**Eukaryotic peptide chain release factor GTP-binding subunit ERF3A (APZ42_021169), Daphnia magna [A0A0P5VGK3]**

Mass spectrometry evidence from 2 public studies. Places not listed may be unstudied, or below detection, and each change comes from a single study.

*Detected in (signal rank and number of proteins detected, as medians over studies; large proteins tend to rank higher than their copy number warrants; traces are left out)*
whole organism — rank 720 of 2300 (1 study)
whole body — rank 1500 of 4400 (1 study)
gut — rank 1700 of 5000 (1 study)